## Glycine max Cysteine proteinase (GLYMA_14G085800) [I1M8Q5]

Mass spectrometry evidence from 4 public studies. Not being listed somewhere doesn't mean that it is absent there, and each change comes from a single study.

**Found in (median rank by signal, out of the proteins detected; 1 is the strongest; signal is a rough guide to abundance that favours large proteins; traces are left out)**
- leaf; #530 of 4000 (2 studies, 490 to 570)
- root; #1000 of 5500 (1 study)
- radicle; #1500 of 3100 (1 study)

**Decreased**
- roots including hypocotyl of 4-day-old soybean seedlings, cultivar Enrei | flooding (2 days) vs non-flooded, in wild type | 1.5x (n=3)